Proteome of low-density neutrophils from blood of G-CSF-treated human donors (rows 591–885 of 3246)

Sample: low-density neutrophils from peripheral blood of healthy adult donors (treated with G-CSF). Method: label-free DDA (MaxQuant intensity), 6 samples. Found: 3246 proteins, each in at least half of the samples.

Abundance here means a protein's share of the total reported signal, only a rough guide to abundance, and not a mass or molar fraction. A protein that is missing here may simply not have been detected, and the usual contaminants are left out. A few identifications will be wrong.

USP15: 0.03%; DDX6: 0.03%; STK10: 0.03%; NAPRT: 0.03%; SRP9: 0.03%; NAGK: 0.03%; NLRC4: 0.03%; ETF1: 0.029%; EIF3D: 0.029%; IMMT: 0.029%; INPP5D: 0.029%; RAB14: 0.029%; TUBA4A: 0.029%; CHD4: 0.029%; LMAN2: 0.029%.
PSMD1: 0.029%; RANGAP1: 0.029%; CTSS: 0.029%; PSMB1: 0.029%; GART: 0.029%; GPD2: 0.029%; ATP2A3: 0.028%; PSAT1: 0.028%; SRPRB: 0.028%; VRK1: 0.028%; ATP2A2: 0.028%; NACA: 0.028%; RPL30: 0.028%; DDX1: 0.028%; VDAC3: 0.028%.
S100A6: 0.028%; PSMA3: 0.028%; SKAP2: 0.028%; KHDRBS1: 0.028%; PSMD3: 0.028%; LAP3: 0.028%; PML: 0.028%; OLA1: 0.028%; APOBR: 0.028%; ARHGEF1: 0.027%; BZW1: 0.027%; PSMB8: 0.027%; DPP3: 0.027%; SUPT16H: 0.027%; HPRT1: 0.027%.
SSRP1: 0.027%; SERBP1: 0.027%; HSD17B11: 0.027%; DNAJB11: 0.027%; GRN: 0.027%; MT-CO2: 0.027%; RAB6A/RAB6B: 0.027%; BST1: 0.027%; CELF2: 0.027%; SEC23B: 0.027%; CEACAM1: 0.027%; STING1: 0.027%; TPR: 0.027%; PSMC5: 0.027%; RPL23A: 0.026%.
EIF2S2: 0.026%; SACM1L: 0.026%; FEN1: 0.026%; PCMT1: 0.026%; USP7: 0.026%; DNAJC3: 0.026%; TFRC: 0.026%; SYNE1: 0.026%; AP2A1: 0.026%; VDAC2: 0.026%; GOT2: 0.026%; RAB31: 0.026%; TMED9: 0.026%; HSPH1: 0.026%; EIF3F: 0.026%.
RPL35A: 0.026%, seen in 5 of 6; RPA1: 0.026%; RPS24: 0.025%; FKBP4: 0.025%; DDX39A: 0.025%; ATG7: 0.025%; RPL32: 0.025%; SRPRA: 0.025%; ARRB2: 0.025%; SF3B2: 0.025%; DCTN1: 0.025%; TSN: 0.025%; NME1: 0.025%; PRPF19: 0.025%; RAB32: 0.025%.
PHGDH: 0.025%; RPS28: 0.025%; PAPSS1: 0.025%; ARHGAP45: 0.024%; PSMD11: 0.024%; RALY: 0.024%; SEPTIN7: 0.024%; HSD17B12: 0.024%; ATP5PB: 0.024%; ACTR1A: 0.024%; DNM1L: 0.024%; SLC2A3/SLC2A14: 0.024%; HSPE1: 0.024%; APEH: 0.024%; PRMT1: 0.024%.
MAGOH/MAGOHB: 0.024%; PSMB2: 0.024%; ELAVL1: 0.024%; ARF4: 0.024%; LMAN1: 0.024%; SEC61B: 0.024%; APRT: 0.024%; PSMD12: 0.024%; VAV1: 0.024%; APBB1IP: 0.024%; SSR1: 0.024%; YWHAG: 0.023%; EIF3I: 0.023%; ACAP1: 0.023%; GOT1: 0.023%.
HSD17B10: 0.023%; THRAP3: 0.023%; CORO7: 0.023%; VAMP8: 0.023%; IPO7: 0.023%; UBE2V2: 0.023%; RAD23B: 0.023%; ETHE1: 0.023%; CEBPE: 0.023%; IGHG1: 0.023%; MOB4: 0.023%; PSMD6: 0.023%; SDHA: 0.023%; HEATR5B: 0.023%; PRKAR1A: 0.023%.
UBE2L3: 0.023%; GNB2: 0.023%; PUF60: 0.023%; RUVBL2: 0.023%; STMN1: 0.023%; SRRT: 0.022%; STT3B: 0.022%; SAR1A: 0.022%; UBA2: 0.022%; ADGRE5: 0.022%; OGDH: 0.022%; STAT1: 0.022%; ATG3: 0.022%; MARCKS: 0.022%; LUC7L2/FMC1: 0.022%.
BIN2: 0.022%; RPS27/RPS27L: 0.022%; ALOX5AP: 0.022%; NT5C2: 0.022%; NCF1/NCF1B/NCF1C: 0.022%; UBE2I: 0.022%; LASP1: 0.022%; HADH: 0.022%; GSTK1: 0.022%; ANPEP: 0.022%; RPL10: 0.022%; RPLP1: 0.022%; NDUFS1: 0.022%; RPL21: 0.022%; GMPPB: 0.022%.
TPP2: 0.021%; ATP1A1: 0.021%; EIF3M: 0.021%; RARS1: 0.021%; BSG: 0.021%; UBA6: 0.021%; AP1G1: 0.021%; PPA2: 0.021%; ATRIP: 0.021%; TPD52L2: 0.021%; SEC63: 0.021%; SMC2: 0.021%; IGF2R: 0.021%; VPS26A: 0.021%; ALPL: 0.021%.
FKBP5: 0.021%; CYP4F3: 0.021%; APAF1: 0.021%; NPC2: 0.021%; SRP68: 0.021%; TARDBP: 0.021%; MTPN: 0.021%; AP1M1: 0.021%; PSMC1: 0.021%; SARNP: 0.021%; FES: 0.021%; EIF3K: 0.021%; CRELD2: 0.021%; DLD: 0.021%; NNT: 0.021%.
EML4: 0.021%; UTRN: 0.021%; NUDT21: 0.021%; SF3A3: 0.021%; FDPS: 0.02%; SEC13: 0.02%; FGR: 0.02%; CLINT1: 0.02%; SEC61A1: 0.02%; ASAH1: 0.02%; API5: 0.02%; RAB21: 0.02%; ELMO1: 0.02%; KIF5B: 0.02%; MARS1: 0.02%.
HK1: 0.02%; PSMC4: 0.02%; TSPO: 0.02%; FKBP3: 0.02%; SEC11A: 0.02%; SMCHD1: 0.02%; GSTM1: 0.02%, seen in 3 of 6; PPP2CA/PPP2CB: 0.02%; UPF1: 0.02%; SRP54: 0.02%; TXNRD1: 0.02%; PTPN1: 0.02%; DAZAP1: 0.02%; CPSF6: 0.02%; GMIP: 0.02%.
MAN2B1: 0.02%; RAB3D: 0.02%; CSK: 0.019%; SUMO2/SUMO4/SUMO3: 0.019%, seen in 5 of 6; SMC4: 0.019%; ARHGAP4: 0.019%; FAM107B: 0.019%; TBCA: 0.019%; SEPTIN6: 0.019%; TMOD3: 0.019%; GGH: 0.019%; TRIM25: 0.019%; IQGAP2: 0.019%; MAT2B: 0.019%; AKR1A1: 0.019%.
PSMB3: 0.019%; FKBP1A: 0.019%; HCFC1: 0.019%; SRPK1: 0.019%; HCLS1: 0.019%; ARHGEF6: 0.019%; MAT2A: 0.019%; PLP2: 0.019%; KCNAB2: 0.019%; NOMO2/NOMO3/NOMO1: 0.019%; HDLBP: 0.019%; RPL38: 0.019%; IMPDH1: 0.019%; ARL6IP5: 0.019%; ERLIN2: 0.019%.
SLC25A11: 0.019%; RBMX/RBMXL1: 0.019%; PSMA2: 0.018%; TNPO3: 0.018%; CR1: 0.018%; STRAP: 0.018%; GSPT1/GSPT2: 0.018%; AIFM1: 0.018%; ATP5MG: 0.018%; HINT1: 0.018%; UBE2D2/UBE2D3: 0.018%; MICAL1: 0.018%; RAB10: 0.018%; NANS: 0.018%; EIF5: 0.018%.
SRPK2: 0.018%, seen in 4 of 6; SNRNP70: 0.018%; LONP1: 0.018%; LGALS1: 0.018%; PPP1R7: 0.018%; EIF3H: 0.018%; NCAPD2: 0.018%; COX5A: 0.018%; PRAM1: 0.018%; SUGT1: 0.018%; SAFB: 0.018%; ATP6V1C1: 0.018%; SNRPD1: 0.018%; KARS1: 0.018%; GNS: 0.018%.
ICAM3: 0.018%; GCN1: 0.018%; DNMT1: 0.018%; RPL37A/RPL37AP8: 0.018%; PRCP: 0.018%; THEMIS2: 0.018%; COPE: 0.017%; CYB5R3: 0.017%; TCIRG1: 0.017%; DHRS7: 0.017%.